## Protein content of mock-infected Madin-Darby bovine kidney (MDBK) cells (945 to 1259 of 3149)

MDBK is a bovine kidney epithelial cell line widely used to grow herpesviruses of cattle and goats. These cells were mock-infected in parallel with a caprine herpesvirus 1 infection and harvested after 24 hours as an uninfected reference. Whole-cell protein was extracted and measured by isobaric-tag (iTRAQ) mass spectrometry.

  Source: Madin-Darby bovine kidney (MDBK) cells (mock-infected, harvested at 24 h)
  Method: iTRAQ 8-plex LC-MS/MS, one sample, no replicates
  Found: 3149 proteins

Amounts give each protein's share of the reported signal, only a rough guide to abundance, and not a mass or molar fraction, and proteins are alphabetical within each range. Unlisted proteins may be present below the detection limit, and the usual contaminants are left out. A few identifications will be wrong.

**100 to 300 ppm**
  ACACA, Acetyl-CoA carboxylase 1 [E1BGH6]
  ACADM, Medium-chain specific acyl-CoA dehydrogenase, mitochondrial [Q3SZB4]
  ACBD3, Acyl-CoA binding domain containing 3 [F1MRE5]
  ACOT7, Acyl-CoA thioesterase 7 [F6Q5U0]
  ACOT9, Acyl-coenzyme A thioesterase 9, mitochondrial [Q3SWX2]
  ACSF2, Medium-chain acyl-CoA ligase ACSF2, mitochondrial [Q17QJ1]
  ACSL4, Acyl-CoA synthetase long chain family member 4 [F1MBW3]
  ACSS2, ACSS2 protein [A7YWF1]
  ADK, Uncharacterized protein [F1N468]
  ADSS2, Adenylosuccinate synthetase isozyme 2 [A7MBG0]
  AFG3L2, Mitochondrial inner membrane m-AAA protease component AFG3L2 [Q2KJI7]
  AGO2, Protein argonaute-2 [B0JYP5]
  AIMP2, Aminoacyl tRNA synthase complex-interacting multifunctional protein 2 [Q0II26]
  ALDH2, Aldehyde dehydrogenase, mitochondrial [P20000]
  ALDH9A1, 4-trimethylaminobutyraldehyde dehydrogenase [Q2KJH9]
  AMPD2, AMP deaminase [E1BLG8]
  AP1B1, AP complex subunit beta [F1MIF2]
  AP1G1, Adaptor related protein complex 1 gamma 1 subunit [G3MZH4]
  AP3B1, AP-3 complex subunit beta-1 [Q32PG1]
  APMAP, Adipocyte plasma membrane-associated protein [Q3T0E5]
  ARHGAP29, Rho GTPase-activating protein 29 [A7YY57]
  ARL3, ADP-ribosylation factor-like protein 3 [G1K192]
  ARL8B, ADP-ribosylation factor-like protein 8B [F2Z4I5]
  ASL, Argininosuccinate lyase [F1MTV7]
  ATP1B3, Sodium/potassium-transporting ATPase subunit beta-3 [Q3T0C6]
  ATP5PO, ATP synthase peripheral stalk subunit OSCP, mitochondrial [P13621]
  ATP6V1B2, V-type proton ATPase subunit B, brain isoform [P31408]
  ATP6V1E1, V-type proton ATPase subunit E 1 [P11019]
  ATP6V1F, V-type proton ATPase subunit F [Q28029]
  BAX, Apoptosis regulator BAX [O02703]
  BICD2, BICD cargo adaptor 2 [G3N3P0]
  BLVRA, Biliverdin reductase A [A5D7K0]
  BoLA, MHC class I antigen [Q3YJG7]
  BOLA2B, Uncharacterized protein [F1MYN0]
  BTF3, Transcription factor BTF3 [Q3SZB6]
  C3H1orf123, Chromosome 1 open reading frame 123 [F1N0N6]
  CAPZA1, F-actin-capping protein subunit alpha-1 [A4FUA8]
  CBS, Cystathionine beta-synthase [A7MBF8]
  CDC5L, Cell division cycle 5-like protein [Q2KJC1]
  CDC73, Cell division cycle 73 [E1BPQ8]
  CDH17, CDH17 protein [A6H7H6]
  CHERP, CHERP protein [A8E648]
  CIT, Citron rho-interacting serine/threonine kinase [F1N747]
  CLIC4, Chloride intracellular channel protein 4 [Q9XSA7]
  CLINT1, Clathrin interactor 1 [A7Z035]
  CLIP1, CAP-Gly domain containing linker protein 1 [E3W9A2]
  CLTB, Clathrin light chain [G3N252]
  CMPK1, UMP-CMP kinase [Q2KIW9]
  CNOT2, CCR4-NOT transcription complex subunit 2 [E1BCE7]
  COPS2, Uncharacterized protein [G3X736]
  COPS4, COP9 signalosome complex subunit 4 [Q3SZA0]
  COPS8, COP9 signalosome subunit 8 [A4FV74]
  COX6C, Cytochrome c oxidase subunit 6C [P04038]
  CPPED1, Serine/threonine-protein phosphatase CPPED1 [Q58DC0]
  CPSF1, Cleavage and polyadenylation specificity factor subunit 1 [Q10569]
  CPT2, Carnitine O-palmitoyltransferase 2, mitochondrial [F1N1M7]
  CSTF3, Cleavage stimulation factor subunit 3 [E1BGY7]
  CTBP1, C-terminal binding protein 1 [F1MYP4]
  CUL1, Uncharacterized protein [F1MYD0]
  CYB5R3, NADH-cytochrome b5 reductase [F1N7T1]
  CYRIB, CYFIP-related Rac1 interactor B [Q2KJI3]
  DBI, Acyl-CoA-binding protein [P07107]
  DDX54, DEAD-box helicase 54 [E1BGI6]
  DERA, Deoxyribose-phosphate aldolase [Q3T0V9]
  DHRS4, Dehydrogenase/reductase SDR family member 4 [F1MZD5]
  DNAJB11, DnaJ homolog subfamily B member 11 [Q3ZBA6]
  DNAJC8, Uncharacterized protein [E1BCE0]
  DNTTIP2, Deoxynucleotidyltransferase terminal-interacting protein 2 [Q0P5H2]
  DOCK7, Dedicator of cytokinesis 7 [F1N3L7]
  DRG2, Developmentally-regulated GTP-binding protein 2 [Q58D56]
  DUT, Deoxyuridine triphosphatase [Q2NKU1]
  E1BFX3, Ribosomal protein L37
  EDC3, Enhancer of mRNA decapping 3 [E1BEA2]
  EDF1, Endothelial differentiation-related factor 1 [Q3T0V7]
  EEF1B, Elongation factor 1-beta [Q5E983]
  EFHD2, EF-hand domain-containing protein D2 [A5D7A0]
  EIF3G, Eukaryotic translation initiation factor 3 subunit G [F2Z4J5]
  EIF4G3, Eukaryotic translation initiation factor 4 gamma 3 [E1BLC8]
  EIF4H, Eukaryotic translation initiation factor 4H [Q1JPH6]
  ELOC, Elongin-C [Q2KII4]
  EMC1, ER membrane protein complex subunit 1 [E1BBT8]
  EPS15L1, EPS15L1 protein [A7MB30]
  ERBIN, Erbb2 interacting protein [E1BKT3]
  ERP29, Endoplasmic reticulum resident protein 29 [P81623]
  ETFA, Electron transfer flavoprotein subunit alpha, mitochondrial [F1MWR3]
  FAM120A, Constitutive coactivator of PPAR-gamma-like protein 1 [A6H7H1]
  FAM21A, WASH complex subunit FAM21 [F1MTG3]
  FAM3C, Protein FAM3C [A5PKI3]
  FCHSD1, FCH and double SH3 domains protein 1 [F1N0W1]
  FDFT1, Squalene synthase [Q32KR6]
  FKBP10, Peptidyl-prolyl cis-trans isomerase FKBP10 [Q2HJ89]
  FKBP11, Peptidyl-prolyl cis-trans isomerase FKBP11 [Q2YDL5]
  FKBP5, Peptidylprolyl isomerase [G3MXV0]
  FMR1, Fragile X mental retardation 1 [F1MXQ7]
  FUBP3, FUBP3 protein [A6QP83]
  G3MXY4, Uncharacterized protein
  G3MZD8, Uncharacterized protein
  GBA, Glucosylceramidase [F1N1D5]
  GCLM, Glutamate--cysteine ligase regulatory subunit [Q2T9Y6]
  GLO1, Lactoylglutathione lyase [A4FUZ1]
  GMPPB, Mannose-1-phosphate guanyltransferase beta [F1N7H5]
  GNAI2, G protein subunit alpha i2 [A7MBH9]
  GNAS, Guanine nucleotide-binding protein G(s) subunit alpha isoforms short [P04896]
  GNL1, GNL1 protein [A5PJR9]
  GNL2, Nucleolar GTP-binding protein 2 [F1MDN8]
  GOLGA3, Golgin A3 [E1B970]
  GTF2F1, General transcription factor IIF subunit 1 [Q5EA53]
  H2AZ1, Histone H2A.Z [P0C0S4]
  HECTD1, HECT domain E3 ubiquitin protein ligase 1 [E1BLD1]
  HMGB2, High mobility group protein B2 [P40673]
  HMOX1, Heme oxygenase 1 [Q5E9F2]
  HPRT1, Hypoxanthine-guanine phosphoribosyltransferase [Q3SZ18]
  HRAS, HRas proto-oncogene, GTPase [G3N1U2]
  HSD17B10, 3-hydroxyacyl-CoA dehydrogenase type-2 [O02691]
  HSD3B, 3 beta-hydroxysteroid dehydrogenase/Delta 5-->4-isomerase [P14893]
  HSPA14, Heat shock 70 kDa protein 14 [Q2YDD0]
  HSPA2, Heat shock 70kDa protein 1A [A7E3Q2]
  HUWE1, HECT, UBA and WWE domain containing 1, E3 ubiquitin protein ligase [E1BNY9]
  IFI35, Interferon-induced protein 35 [Q0II49]
  IFIH1, Interferon induced with helicase C domain 1 [E1BJZ0]
  IK, IK cytokine [A4FUY8]
  IKBIP, Inhibitor of nuclear factor kappa-B kinase-interacting protein [A2VE53]
  ILF2, Interleukin enhancer binding factor 2 [F2Z4E7]
  IPO4, IPO4 protein [A4IFB8]
  IQGAP3, IQ motif containing GTPase activating protein 3 [E1B946]
  ITGB3, Integrin beta [F1MTN1]
  KIF2C, Kinesin-like protein [A6QPE8]
  KPNA6, Importin subunit alpha-7 [Q0V7M0]
  LARP4B, La ribonucleoprotein domain family member 4B [F1MHX7]
  LARP7, La ribonucleoprotein domain family member 7 [F1MR14]
  LMAN2, LMAN2 protein [A6QP36]
  LNPEP, Leucyl and cystinyl aminopeptidase [F1N1Q8]
  LOC101904481, Uncharacterized protein [F1MV90]
  LOC509283, E3 ubiquitin-protein ligase RNF213 [E1BHN4]
  LRP1, LDL receptor related protein 1 [E1BGJ0]
  LRRC59, Leucine-rich repeat-containing protein 59 [Q5E9X4]
  LUC7L, LUC7 like [F1MMH3]
  LUC7L3, Luc7-like protein 3 [Q3SX41]
  MAGED2, MAGE family member D2 [Q17QL4]
  MAN2A1, Alpha-mannosidase [F1N7T2]
  ME2, Malic enzyme [Q08DM3]
  MRPL11, Large ribosomal subunit protein uL11m [Q2YDI0]
  MRPL12, Large ribosomal subunit protein bL12m [Q7YR75]
  MRPS26, Small ribosomal subunit protein mS26 [Q3SZ86]
  MRPS27, 28S ribosomal protein S27, mitochondrial [F1N1S1]
  MRPS5, Small ribosomal subunit protein uS5m [Q2KID9]
  MRTO4, mRNA turnover protein 4 homolog [A4FV84]
  MTHFD2, Bifunctional methylenetetrahydrofolate dehydrogenase/cyclohydrolase, mitochondrial [Q0P5C2]
  MTPAP, Mitochondrial poly(A) polymerase [F1MSM5]
  MTPN, Myotrophin [Q3T0F7]
  MVD, Diphosphomevalonate decarboxylase [Q0P570]
  MYO1E, Myosin IE [F1MQ65]
  NAA10, N-alpha-acetyltransferase 10 [Q2KI14]
  NAPG, Gamma-soluble NSF attachment protein [P81127]
  NAXE, NAD(P)H-hydrate epimerase [Q6QRN6]
  NCAPD2, Condensin complex subunit 1 [F1N3G4]
  NCAPG, NCAPG protein [A3KN39]
  NCAPH, Condensin complex subunit 2 [F1MH70]
  NCLN, Nicalin [Q1LZC3]
  NDRG1, Protein NDRG1 [F1MS38]
  NDUFS3, NADH dehydrogenase [ubiquinone] iron-sulfur protein 3, mitochondrial [P23709]
  NDUFV1, NADH dehydrogenase [ubiquinone] flavoprotein 1, mitochondrial [P25708]
  NDUFV3, NADH dehydrogenase [ubiquinone] flavoprotein 3, mitochondrial [E1BME9]
  NEDD8, Ubiquitin-like protein NEDD8 [P61282]
  NIFK, MKI67 FHA domain-interacting nucleolar phosphoprotein [Q3SZM1]
  NOL6, Nucleolar protein 6 [A5PJU0]
  NPLOC4, NPL4 homolog, ubiquitin recognition factor [F1N7U2]
  NSMAF, Neutral sphingomyelinase activation associated factor [F1MWY0]
  NTAN1, N-terminal asparagine amidase [E1B891]
  NUCB1, Nucleobindin-1 [Q0P569]
  NUFIP2, NUFIP2, FMR1 interacting protein 2 [F1MXK2]
  NUP133, Nucleoporin 133 [F1MM55]
  NUP205, Nucleoporin 205 [F1N1V3]
  NUP98, Nucleoporin 98 [E1BCV4]
  OAT, Ornithine aminotransferase, mitochondrial [F1MYG0]
  OPA1, OPA1, mitochondrial dynamin like GTPase [E1BBC4]
  OSBP, Oxysterol-binding protein [E1BPW1]
  P3H1, LOC539976 protein [A4FUY3]
  PAIP1, PAIP1 protein [A5PKG2]
  PAPSS2, 3'-phosphoadenosine 5'-phosphosulfate synthase 2 [Q0VC88]
  PCYT2, Ethanolamine-phosphate cytidylyltransferase [Q5EA75]
  PDCD10, Programmed cell death 10 [Q0VCQ6]
  PDCD5, Programmed cell death protein 5 [Q2HJH9]
  PDCL3, Phosducin-like protein 3 [F1MTW8]
  PDHA1, Pyruvate dehydrogenase E1 component subunit alpha, somatic form, mitochondrial [A7MB35]
  PDHX, Pyruvate dehydrogenase protein X component [P22439]
  PDXDC1, Pyridoxal-dependent decarboxylase domain-containing protein 1 [A7MBC2]
  PDXK, Pyridoxal kinase [Q0II59]
  PES1, Pescadillo homolog [E1BM72]
  PGAM5, PGAM family member 5, mitochondrial serine/threonine protein phosphatase [E1BIE7]
  PHF5A, PHD finger protein 5A [A4FV59]
  PHLDB1, Pleckstrin homology like domain family B member 1 [F1MD97]
  PHPT1, 14 kDa phosphohistidine phosphatase [Q32PA4]
  PICALM, PICALM protein [A7MB23]
  PLEKHA7, Pleckstrin homology domain containing A7 [F1MKZ7]
  POLR2E, DNA-directed RNA polymerases I, II, and III subunit RPABC1 [F2Z4J4]
  PPFIBP1, PPFIA binding protein 1 [F1MQQ8]
  PPM1F, Protein phosphatase, Mg2+/Mn2+ dependent 1F [E1BF95]
  PPM1G, Protein phosphatase 1G [P79126]
  PPME1, Protein phosphatase methylesterase 1 [Q58DN4]
  PPP1R12A, Protein phosphatase 1 regulatory subunit 12A [E1BC59]
  PPP2R2A, Serine/threonine-protein phosphatase 2A 55 kDa regulatory subunit B [F1MG56]
  PRKACB, cAMP-dependent protein kinase catalytic subunit beta [P05131]
  PRKAR1A, cAMP-dependent protein kinase type I-alpha regulatory subunit [P00514]
  PRPF40A, Pre-mRNA processing factor 40 homolog A [G3MZC7]
  PRPF6, Pre-mRNA-processing factor 6 [Q2KJJ0]
  PRRC1, Proline rich coiled-coil 1 [E1BLF0]
  PRRC2A, Proline rich coiled-coil 2A [E1BAF6]
  PSAP, Prosaposin [A1L555]
  PSMA3, Proteasome subunit alpha type-3 [Q58DU5]
  PSMD14, Proteasome (Prosome, macropain) 26S subunit, non-ATPase, 14 [Q17QP9]
  PSMD5, 26S proteasome non-ATPase regulatory subunit 5 [F1N6Z0]
  PSMD7, 26S proteasome non-ATPase regulatory subunit 7 [Q3ZBD0]
  PSPC1, Paraspeckle component 1 [Q1LZD9]
  PYCR2, Pyrroline-5-carboxylate reductase 2 [Q17QJ7]
  Q8WMQ6, Filamin A
  RAB5B, RAB5B, member RAS oncogene family [F1MNI4]
  RAD50, Uncharacterized protein [G3X6W2]
  RALA, RAS like proto-oncogene A [Q3ZCK2]
  RAP1GDS1, RAP1, GTP-GDP dissociation stimulator 1 [Q2KIA8]
  RBKS, Ribokinase [E1BJH7]
  RBM10, RNA binding motif protein 10 [F1MFZ9]
  RBM3, Putative RNA-binding protein 3 isoform 2 [F6RBQ9]
  RCC1, RCC1 protein [A7Z018]
  RCN1, RCN1 protein [A4IF88]
  RFC3, Replication factor C subunit 3 [Q2TBV1]
  RHEB, GTP-binding protein Rheb [F2Z4I1]
  RHPN2, Rhophilin-2 [A4FUC9]
  RIOX1, Ribosomal oxygenase 1 [G3MZ17]
  RPL14, 60S ribosomal protein L14 [G8JKV5]
  RPL18, Large ribosomal subunit protein eL18 [Q5E973]
  RPL22, Uncharacterized protein [F1N301]
  RPL36, Large ribosomal subunit protein eL36 [Q3T171]
  RPS17, 40S ribosomal protein S17 [A0A140T832]
  RPS26, 40S ribosomal protein S26 [F1MB60]
  RPS6KA3, Ribosomal protein S6 kinase [A5PJL4]
  RPS8, Small ribosomal subunit protein eS8 [Q5E958]
  RRM2, Ribonucleotide reductase regulatory subunit M2 [E1BI58]
  RRP12, Ribosomal RNA processing 12 homolog [E1BNA1]
  RRS1, Ribosome biogenesis regulatory protein [F1MPT7]
  SART1, SART1, U4/U6.U5 tri-snRNP-associated protein 1 [F1MZ21]
  SCAMP3, Secretory carrier-associated membrane protein [E1BHS9]
  SCRIB, Scribbled planar cell polarity protein [F1N0Y1]
  SEC23A, Protein transport protein Sec23A [A2VDL8]
  SEC24C, SEC24 homolog C, COPII coat complex component [E1BIU0]
  SEPTIN11, Septin-11 [A2VE99]
  SERF2, Uncharacterized protein [G3N097]
  SF3A3, Splicing factor 3a subunit 3 [Q3SWY7]
  SH3BGRL3, SH3 domain-binding glutamic acid-rich-like protein 3 [G3X6S5]
  SH3GL1, Endophilin-A2 [Q2KJA1]
  SHC1, SHC-transforming protein 1 [E1B716]
  SLIRP, SRA stem-loop-interacting RNA-binding protein, mitochondrial [Q32P59]
  SMARCC2, SWI/SNF related, matrix associated, actin dependent regulator of chromatin subfamily c member 2 [F1N4N6]
  SMCHD1, Structural maintenance of chromosomes flexible hinge domain containing 1 [F6RF21]
  SMS, Spermine synthase [B0JYM7]
  SNRNP40, U5 small nuclear ribonucleoprotein 40 kDa protein [F1MLP7]
  SNRPC, U1 small nuclear ribonucleoprotein C [Q32PA0]
  SNRPN, Small nuclear ribonucleoprotein-associated protein N [Q17QN3]
  SORD, Sorbitol dehydrogenase [Q58D31]
  SPATA20, SPATA20 protein [A4FV36]
  SPECC1, Sperm antigen with calponin homology and coiled-coil domains 1 [F1MEN2]
  SRM, Spermidine synthase [E1BM12]
  SRP54, Signal recognition particle subunit SRP54 [Q2T9U1]
  SRP72, Signal recognition particle subunit SRP72 [E1BB38]
  SRPRA, Signal recognition particle receptor subunit alpha [Q3MHE8]
  SRRM1, Serine and arginine repetitive matrix 1 [E1BP16]
  SSR1, Translocon-associated protein subunit alpha [A6QLP7]
  SSR3, Translocon-associated protein subunit gamma [Q3SZ87]
  STAU1, Staufen double-stranded RNA binding protein 1 [F1MH34]
  STOM, STOM protein [A8E4P3]
  STUB1, E3 ubiquitin-protein ligase CHIP [E1B7G3]
  STX7, Syntaxin-7 [Q3ZBT5]
  SUCLG1, Succinate--CoA ligase [F1MZ38]
  SUN2, Sad1 and UNC84 domain containing 2 [A6QLV1]
  SUPT5H, Transcription elongation factor SPT5 [A7YW40]
  SURF4, Surfeit locus protein 4 [F1N6P2]
  SURF6, Surfeit locus protein 6 [Q0VCY3]
  TACC3, TACC3 protein [A6QL93]
  TAP1, TAP1 protein [A6QPZ6]
  TARSL1, Threonyl-tRNA synthetase-like 1 [A7E3Q1]
  TBCD, Tubulin-specific chaperone D [Q28205]
  TBL1XR1, Transducin beta like 1 X-linked receptor 1 [F1MFJ6]
  TBL3, Transducin beta-like protein 3 [F1MNS4]
  TFAM, Transcription factor A, mitochondrial [E1BA21]
  TFG, TFG protein [Q3SX36]
  TGM2, Protein-glutamine gamma-glutamyltransferase 2 [A0A140T892]
  TJP1, Tight junction protein 1 [F1N2D3]
  TM9SF2, Transmembrane 9 superfamily member [F1N672]
  TMA7, Translation machinery-associated protein 7 [A1A4Q4]
  TOLLIP, Toll-interacting protein [Q2LGB5]
  TOP2B, DNA topoisomerase 2 [F1MU48]
  TPD52L2, Tumor protein D52 like 2 [G3MWH1]
  TRIM25, TRIM25 protein [A6QLA8]
  TRIOBP, TRIO and F-actin binding protein [F1N6I9]
  TRMT1, TRMT1 protein [A6QP09]
  TTC27, Tetratricopeptide repeat protein 27 [F1MX09]
  TTLL12, Tubulin tyrosine ligase like 12 [F1N5K2]
  TWF1, Twinfilin-1 [Q56JV6]
  UBE2C, Ubiquitin-conjugating enzyme E2 C [Q32PA5]
  UBE2V1, Ubiquitin-conjugating enzyme E2 variant 1 [Q3SZ52]
  UBQLN1, Retina ubiquilin [Q95M59]
  UBR5, Ubiquitin protein ligase E3 component n-recognin 5 [F1N0L2]
  UBXN4, UBX domain-containing protein 4 [Q3ZBU9]
  USP7, Ubiquitin specific peptidase 7 [F1N556]
  UTP14A, U3 small nucleolar RNA-associated protein 14 homolog A [Q3T0Q8]
  VAPA, Vesicle-associated membrane protein-associated protein A [Q0VCY1]
  VCPIP1, Valosin containing protein interacting protein 1 [E1BCH9]
  VPS29, Vacuolar protein sorting-associated protein 29 [Q3T0M0]
  W5XIL1, MHC class I antigen
  WNK1, WNK lysine deficient protein kinase 1 [E1BN63]
  XPO5, Exportin 5 [F1MUF1]
  YARS2, Tyrosine--tRNA ligase [A5D7G0]
  YTHDF2, YTH domain-containing family protein 2 [Q0VCZ3]
  ZNF326, DBIRD complex subunit ZNF326 [F1MJM0]
  ZNFX1, Zinc finger NFX1-type containing 1 [E1BN24]